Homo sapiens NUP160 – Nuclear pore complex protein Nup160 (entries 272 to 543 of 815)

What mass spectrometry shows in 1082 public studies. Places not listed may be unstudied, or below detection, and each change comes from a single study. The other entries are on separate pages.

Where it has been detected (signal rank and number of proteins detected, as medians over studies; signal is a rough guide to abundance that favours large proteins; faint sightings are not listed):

  HMC3 cells	#2100 of 8100 (2 studies)
  PEER cells	#1300 of 3400 (1 study)
  HLE-B3 cells	#1600 of 4600 (1 study)
  pancreatic neuroendocrine neoplasm	#1900 of 7000 (1 study)
  LNCaP AI cells	#1900 of 6700 (1 study)
  1411H cells	#1100 of 2100 (1 study)
  OKF6/TERT1 cells	#1500 of 4100 (1 study)
  iPSC-derived retinal pigment epithelium	#2000 of 7600 (1 study)
  monocytes (Homo sapiens with Zika virus)	#1200 of 2800 (1 study)
  SW480 and SW620 cells	#1400 of 3700 (1 study)
  differentiated neural progenitor cells	#1800 of 5900 (1 study)
  hTERT RPE-1 cells	#2000 of 7100 (3 studies, 1500 to 3000)
  THP-1 cells	#1600 of 4800 (17 studies, middle half 1400 to 1900)
  MOLT-16 cells	#1400 of 3400 (1 study)
  H460 cells	#1600 of 4800 (2 studies, 1400 to 1800)
  EGI-1 cells	#1800 of 5800 (1 study)
  triple-negative breast cancer cells	#1100 of 2300 (1 study)
  Hs 578T cells	#1800 of 5600 (2 studies, 1300 to 2300)
  midbrain organoids	#1900 of 6300 (1 study)
  CCRF-CEM cells	#1400 of 3600 (1 study)
  HFFF2 cells	#1900 of 6700 (1 study)
  LPS141 cells	#1900 of 6600 (1 study)
  2102Ep cells	#1300 of 3200 (1 study)
  foreskin fibroblasts	#1700 of 5100 (2 studies, 1600 to 1800)
  skin tumor	#1900 of 6500 (1 study)
  placental villi	#1400 of 3200 (1 study)
  KM12SM cells	#1900 of 6700 (1 study)
  T cells	#1500 of 3900 (6 studies, 1100 to 2100)
  SW1990 cells	#2000 of 7000 (1 study)
  ChiPS4 cells	#1500 of 3900 (1 study)
  B cells	#1700 of 4900 (2 studies, 1600 to 1700)
  CHLA-266 cells	#1300 of 2700 (1 study)
  colorectal cancer organoids	#1900 of 6300 (2 studies, 1800 to 2000)
  fibroblasts (Homo sapiens with Human betaherpesvirus 5)	#2000 of 6900 (1 study)
  MDA-MB-231 cells	#1700 of 4900 (31 studies, middle half 1200 to 2100)
  92-1 cells	#1300 of 2900 (1 study)
  valve interstitial cells	#2100 of 7600 (1 study)
  NB4 cells	#1700 of 4900 (2 studies, 1400 to 2000)
  bone marrow plasma cells	#1900 of 5900 (1 study)
  epidermis	#1200 of 2600 (1 study)
  pericytes	#1900 of 6500 (1 study)
  BLM cells	#2100 of 7700 (1 study)
  KURAMOCHI cells	#1700 of 5100 (1 study)
  SK-MEL-28 cells	#2000 of 7000 (2 studies, 1700 to 2400)
  Huh7 cells (Homo sapiens with SARS coronavirus)	#1900 of 6500 (1 study)
  iPSC-derived astrocytes (Homo sapiens with JC polyomavirus)	#2100 of 7600 (1 study)
  AML cells	#1900 of 5800 (4 studies, 950 to 3700)
  PeTa cells	#1500 of 3700 (1 study)
  ALL-SIL cells	#1400 of 3300 (1 study)
  MV4-11 cells	#1900 of 6300 (6 studies, 1400 to 2500)
  HUVEC	#2000 of 6500 (5 studies, 1600 to 2900)
  A431 cells	#1900 of 6200 (4 studies, 1100 to 2900)
  LS174T cells	#1700 of 4700 (2 studies, 1600 to 1700)
  BxPC-3 cells	#1400 of 3300 (3 studies)
  lung adenocarcinoma cells	#2100 of 7100 (2 studies, 1300 to 2800)
  pancreatic duct-like organoids	#1800 of 5200 (2 studies, 1400 to 2100)
  ovarian tumor	#2100 of 7300 (3 studies, 1800 to 2200)
  U251 cells	#1800 of 5400 (3 studies, 1400 to 2500)
  OVSAHO cells	#1700 of 5000 (1 study)
  retinal pigment epithelium	#2100 of 7100 (1 study)
  HT-29 cells	#2100 of 7100 (6 studies, 1600 to 2600)
  kidney tubular epithelial cells	#2400 of 9200 (1 study)
  T47D cells	#1700 of 4800 (7 studies, 420 to 2400)
  iPSC-derived microglia	#2000 of 6700 (2 studies, 1600 to 2400)
  LOUCY cells	#1500 of 3600 (1 study)
  sputum	#1300 of 2600 (1 study)
  ARPE-19 cells	#2000 of 6600 (2 studies, 1600 to 2400)
  GSC456 glioblastoma stem cells	#2100 of 7000 (1 study)
  KM12 cells	#1800 of 5500 (2 studies, 1200 to 2500)
  Caco-2 cells	#1800 of 5200 (5 studies, 1100 to 2900)
  umbilical vein endothelial cells	#1900 of 5600 (4 studies, 1700 to 3300)
  SK-N-SH cells	#1400 of 3300 (1 study)
  thymus	#1400 of 3100 (1 study)
  hepatic stellate cells	#2000 of 6400 (1 study)
  iPSC-derived cardiomyocyte differentiation culture	#1700 of 4400 (1 study)
  sperm	#1800 of 5000 (4 studies, 1400 to 2200)
  PEO1 cells	#2000 of 6300 (1 study)
  monocytes	#1300 of 2800 (1 study)
  kidney organoids	#1600 of 4200 (1 study)
  conventional CD4+ T cells	#1400 of 3000 (1 study)
  differentiated neurons	#1400 of 3200 (1 study)
  osteoblasts	#2100 of 7100 (1 study)
  Kasumi-1 cells	#1700 of 4500 (3 studies, 1300 to 2100)
  OECM-1 cells	#2100 of 6700 (1 study)
  HaCaT cells	#2100 of 7100 (4 studies, 1300 to 2500)
  SK-N-SH cells (Homo sapiens with Japanese encephalitis virus)	#1400 of 3200 (1 study)
  OCI-AML3 cells	#1700 of 4300 (3 studies, 1400 to 1900)
  H1792 cells	#1400 of 2900 (1 study)
  ACH-3P cells	#1300 of 2600 (1 study)
  CaOV3 cells	#1800 of 5000 (1 study)
  hCMEC/D3 cells	#1900 of 5500 (2 studies, 1200 to 2600)
  hematopoietic stem cells	#1500 of 3500 (1 study)
  OCI-AML2 cells	#1900 of 5200 (2 studies, 1600 to 2200)
  cortical organoids	#1800 of 4900 (4 studies, 1300 to 2500)
  neuroepithelial stem cells	#1500 of 3200 (1 study)
  cerebral organoids	#2000 of 6100 (7 studies, 550 to 3700)
  regulatory T cells	#1400 of 3100 (1 study)
  transplanted colon organoids	#1800 of 4700 (1 study)
  imBMEP-A cells	#1500 of 3500 (1 study)
  U-87 MG cells	#1900 of 5200 (4 studies, 640 to 2400)
  dentate gyrus	#1800 of 4900 (1 study)
  CHME3 cells	#1600 of 3800 (1 study)
  HMy2.C1R cells	#2300 of 7700 (1 study)
  KARPAS-45 cells	#1500 of 3400 (1 study)
  liver metastasis	#2200 of 7000 (1 study)
  NCH82 cells	#1300 of 2600 (1 study)
  astrocytes (Homo sapiens with Human immunodeficiency virus 1 with Severe acute respiratory syndrome coronavirus 2)	#2000 of 5600 (1 study)
  epidermal keratinocytes	#1500 of 3400 (2 studies, 1500 to 1600)
  bone marrow mesenchymal stem cells	#2000 of 5500 (2 studies, 1900 to 2100)
  brain endothelial cells	#2500 of 8500 (1 study)
  iPSC-derived cardiomyocytes	#2100 of 6100 (6 studies, 1300 to 3200)
  limbal epithelial stem cells	#1700 of 4100 (1 study)
  HSB-2 cells	#1500 of 3300 (1 study)
  induced regulatory T cells	#1600 of 3500 (1 study)
  HT-1080 cells	#1900 of 5000 (5 studies, 970 to 2700)
  MM.1S cells	#2100 of 5900 (7 studies, 1100 to 3200)
  glioma stem cells	#2200 of 7000 (3 studies, 1600 to 3000)
  HPB-ALL cells	#1500 of 3200 (1 study)
  H441 cells	#2300 of 7600 (3 studies, 1100 to 2400)
  451Lu cells	#1700 of 4000 (1 study)
  internal thoracic artery endothelial cells	#1500 of 3000 (1 study)
  UPMM3 cells	#1500 of 3200 (1 study)
  MFM223 and MDA-MB-231 cells	#2300 of 6900 (1 study)
  SK-N-BE(2)-C cells	#1900 of 4700 (1 study)
  adipose-derived stem cells	#1500 of 3100 (1 study)
  ES-2 cells	#1900 of 4800 (1 study)
  SK-N-SH cells (Homo sapiens with West Nile virus)	#1500 of 3200 (1 study)
  MNT-1 cells	#2100 of 5800 (2 studies, 1600 to 2600)
  cardiac endothelial cells	#2500 of 8400 (1 study)
  urothelial tumor cells	#1700 of 3700 (1 study)
  hepatic progenitor cells	#1600 of 3400 (1 study)
  WPMY-1 cells	#1500 of 3100 (1 study)
  DAOY cells	#2100 of 5900 (2 studies)
  RERF-LC-KJ cells	#1600 of 3300 (1 study)
  KM12C cells	#2300 of 6800 (1 study)
  astrocytes (Homo sapiens with Severe acute respiratory syndrome coronavirus 2)	#2100 of 5600 (1 study)
  AsPC-1 cells	#2000 of 5300 (2 studies, 1300 to 2800)
  THP-1 macrophages	#1900 of 4900 (7 studies, 1700 to 3000)
  UPMM2 cells	#1500 of 3000 (1 study)
  lung	#2100 of 5800 (5 studies, 1400 to 3100)
  head and neck squamous cell carcinoma tumor	#2700 of 9200 (1 study)
  CuFi-5 cells	#1700 of 3700 (1 study)
  glioblastoma cells	#2200 of 6400 (5 studies, 800 to 3700)
  fibroblasts	#2100 of 5700 (6 studies, 830 to 2500)
  SNU-387 cells	#2200 of 6300 (2 studies, 1100 to 3300)
  Huh7 xenograft tumor (Homo sapiens with Mus musculus)	#1900 of 4400 (1 study)
  coronary artery smooth muscle cells	#1600 of 3400 (1 study)
  activated CD4+ T cells	#1700 of 3400 (1 study)
  HSC-6 cells	#1600 of 3200 (1 study)
  pelvis bone marrow	#2100 of 5500 (1 study)
  Huh7 cells (Homo sapiens with Dengue virus)	#1200 of 1800 (1 study)
  granulosa cells	#2000 of 5200 (2 studies, 1800 to 2300)
  HGEK-16 gingival keratinocytes (Homo sapiens with Aggregatibacter actinomycetemcomitans)	#1600 of 3300 (1 study)
  synovial membrane	#2400 of 7000 (1 study)
  skin fibroblasts	#1900 of 4500 (6 studies, 950 to 5700)
  SW48 cells	#1700 of 3400 (1 study)
  cardiac microtissue	#1600 of 3300 (1 study)
  SK-HEP-1 cells	#1700 of 3600 (1 study)
  HFE cells	#1200 of 1700 (1 study)
  BT-474 cells	#2200 of 5800 (4 studies, 600 to 2300)
  NCI-H292 cells	#1300 of 2000 (1 study)
  fibroblasts (Homo sapiens with Murine respirovirus)	#2500 of 7300 (1 study)
  CD8+ T cells	#1600 of 2900 (1 study)
  PL45 cells	#1400 of 2500 (1 study)
  HFFF-TERT fibroblasts	#2400 of 6900 (2 studies, 2000 to 2800)
  Mast97 cells	#2700 of 8700 (1 study)
  myotubes	#2000 of 4800 (1 study)
  RCC4 cells	#2300 of 6300 (1 study)
  cortical plate	#1500 of 2600 (1 study)
  CD3+ T cells	#1600 of 3100 (1 study)
  tumor-associated macrophages	#2000 of 4700 (2 studies, 1500 to 2500)
  HFFF-TERT fibroblasts (Homo sapiens with Vaccinia virus)	#2400 of 6900 (2 studies, 2000 to 2800)
  aortic endothelial cells	#2300 of 6100 (2 studies, 2000 to 2600)
  telencephalic organoids	#2200 of 5900 (1 study)
  A1847 cells	#1900 of 4400 (1 study)
  kidney endothelial cells	#2700 of 8500 (1 study)
  LN-18 cells	#1400 of 2300 (1 study)
  OVCAR-8 cells	#2300 of 6300 (2 studies, 2000 to 2700)
  CD34+ hematopoietic stem/progenitor cells	#2500 of 7000 (1 study)
  Panc-1 cells	#2400 of 6600 (5 studies, 1200 to 2800)
  SCC-25 cells	#1700 of 3300 (1 study)
  induced hepatocytes	#2300 of 5900 (1 study)
  HPNE cells	#2100 of 4900 (1 study)
  lung endothelial cells	#2700 of 8500 (1 study)
  hepatocyte-like cells	#1700 of 3300 (1 study)
  NCI-H1975 cells	#2200 of 5500 (2 studies, 1900 to 2500)
  Capan-2 cells	#1800 of 3700 (2 studies, 1700 to 1900)
  synovial fibroblasts	#2300 of 6000 (1 study)
  ventricular zone	#1500 of 2600 (1 study)
  HFFF-TERT fibroblasts (Homo sapiens with Human betaherpesvirus 5)	#2500 of 7000 (2 studies, 1900 to 3100)
  MAST109 cells	#2800 of 8700 (1 study)
  A375R cells	#2200 of 5600 (1 study)
  Purkinje cells	#1700 of 3400 (1 study)
  bile duct	#2000 of 4600 (1 study)
  SK-MEL-147 cells	#2700 of 8000 (1 study)
  endometrium	#1900 of 4000 (1 study)
  Huh1 cells	#2300 of 5900 (2 studies, 1200 to 3400)
  pancreatic islets	#2300 of 5800 (2 studies, 2200 to 2400)
  breast tumor	#2000 of 4600 (5 studies, 210 to 2100)
  SiHa cells (Homo sapiens with Human papillomavirus type 16)	#1900 of 3900 (1 study)
  RPTEC/TERT1 cells	#1900 of 4000 (1 study)
  neural progenitor cells	#2600 of 7300 (3 studies, 1600 to 3800)
  HFF cells infected with parasites (Toxoplasma gondii with Homo sapiens)	#1900 of 4000 (1 study)
  SK-N-BE(2) cells	#2500 of 6600 (2 studies, 1000 to 3900)
  coronary artery endothelial cells	#1800 of 3400 (2 studies, 1200 to 2400)
  pericytes (Homo sapiens with Human immunodeficiency virus 1 with Severe acute respiratory syndrome coronavirus 2)	#2500 of 6500 (1 study)
  liver endothelial cells	#2800 of 8400 (1 study)
  Caki-1 cells	#1600 of 2800 (2 studies, 1400 to 1800)
  patient-derived tumoroids	#2500 of 6600 (1 study)
  skull bone marrow	#2000 of 4300 (1 study)
  BT40 cells	#2100 of 4600 (1 study)
  kidney tubulointerstitium	#2500 of 6800 (1 study)
  astrocytes	#1900 of 4000 (3 studies, 1100 to 2300)
  HBEC3-KT cells	#2100 of 4600 (1 study)
  143B cells	#2100 of 4500 (1 study)
  JHOC-5 cells	#2200 of 5100 (1 study)
  HPAF-II cells	#1900 of 3800 (2 studies, 1800 to 2000)
  Ramos cells	#2100 of 4500 (5 studies, 1100 to 4800)
  bone marrow mesenchymal progenitor cells	#1800 of 3500 (1 study)
  KMS-34 cells	#2100 of 4700 (1 study)
  skin	#2200 of 5000 (4 studies, 1800 to 2900)
  hepatocytes	#2200 of 5100 (3 studies, 2100 to 2200)
  prostate cancer organoids	#2600 of 7100 (1 study)
  vertebra	#2400 of 5700 (1 study)
  pelvis	#2300 of 5400 (1 study)
  skull	#2000 of 4200 (2 studies, 1700 to 2400)
  cholangiocytes	#2700 of 7500 (1 study)
  Expi293F cells	#1800 of 3400 (1 study)
  diffuse intrinsic pontine glioma cells	#1800 of 3300 (1 study)
  mobilized peripheral blood CD34+ cells	#2900 of 8300 (1 study)
  melanoma	#2700 of 7300 (3 studies, 1800 to 2900)
  articular chondrocytes	#2700 of 7200 (1 study)
  PC-3 and PC-3M cells	#1600 of 2600 (1 study)
  UMRC-2 cells	#1500 of 2400 (1 study)
  exocrine pancreas	#2400 of 5800 (2 studies, 2300 to 2500)
  jejunal enteroids	#2600 of 6700 (1 study)
  NBL-S cells	#2000 of 3900 (1 study)
  pericytes (Homo sapiens with Severe acute respiratory syndrome coronavirus 2)	#2600 of 6500 (1 study)
  umbilical cord blood	#1500 of 2200 (1 study)
  blood neutrophils	#2000 of 4000 (5 studies, 1700 to 2400)
  AGS cells	#2300 of 5300 (3 studies, 2000 to 2600)
  SK-MEL-239 cells	#2200 of 4700 (1 study)
  DLD-1 cells	#2100 of 4200 (8 studies, middle half 1900 to 2100)
  leukemic stem/progenitor cells	#2800 of 7800 (1 study)
  NCI-H2030 cells	#2400 of 5600 (2 studies, 2100 to 2700)
  Patu-T cells	#1700 of 2800 (1 study)
  dental pulp stem cells	#2100 of 4400 (1 study)
  NLF cells	#1900 of 3600 (1 study)
  blood outgrowth endothelial cells	#3000 of 8300 (1 study)
  KGN cells	#2100 of 4100 (3 studies, 1700 to 3000)
  RPMI-8226 cells	#2600 of 6200 (2 studies, 2300 to 2800)
  RPE1 cells	#2200 of 4600 (3 studies, 1600 to 2300)
  mammary xenograft tumor (Homo sapiens with Mus musculus)	#2900 of 8100 (1 study)
  Caki-2 cells	#1900 of 3300 (1 study)
  ReN-derived astrocytes	#1600 of 2300 (1 study)
  A431/CCKBR cells	#1900 of 3500 (1 study)
  NCI-H838 cells	#1800 of 3100 (1 study)
  endothelial colony forming cells	#3000 of 8300 (1 study)
  colon mucosa	#1900 of 3300 (3 studies, 1800 to 2100)
  pancreatic cancer cell lines	#1900 of 3500 (1 study)
  iPSC-derived cortical neurons	#2400 of 5500 (2 studies, 2300 to 2600)
  KCNR cells	#3100 of 8700 (1 study)
  HGEK-16 gingival keratinocytes (Homo sapiens with Aggregatibacter aphrophilus)	#1900 of 3300 (1 study)
  cancer cell lines	#2700 of 6900 (2 studies, 900 to 4600)
  teratoma	#1900 of 3400 (1 study)
  HaCaT cells (Homo sapiens with Human alphaherpesvirus 1)	#2500 of 5800 (1 study)
  AC16 cells	#2700 of 6500 (2 studies, 2200 to 3200)
  ovarian carcinoma	#2200 of 4400 (1 study)
  bone marrow mesenchymal stromal cells	#2300 of 4800 (2 studies, 2100 to 2500)
  A549-ACE2 cells (Homo sapiens with Severe acute respiratory syndrome-related coronavirus)	#2500 of 5700 (1 study)
  HGEK-16 gingival keratinocytes (Homo sapiens with Aggregatibacter aphrophilus with Aggregatibacter actinomycetemcomitans)	#1900 of 3300 (1 study)
  HPDE cells	#1700 of 2500 (1 study)